## Equus caballus Sortilin 1 (SORT1)

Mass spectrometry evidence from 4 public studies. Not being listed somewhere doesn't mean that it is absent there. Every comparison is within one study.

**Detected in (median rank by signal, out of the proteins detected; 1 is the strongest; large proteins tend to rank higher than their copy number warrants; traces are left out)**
* seminal plasma | #270 of 550 (1 study)
* superficial digital flexor tendon | #1300 of 4600 (1 study)
* articular cartilage | #1200 of 3000 (1 study)
* deep digital flexor tendon | #1500 of 3900 (1 study)
* common digital extensor tendon | #2200 of 3800 (1 study)
* right atrium | #2800 of 4800 (1 study)
* left atrium | #3000 of 4500 (1 study)

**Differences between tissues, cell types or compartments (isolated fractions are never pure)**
* Equus caballus | superficial digital flexor tendon vs common digital extensor tendon | 1.5× higher (n=19)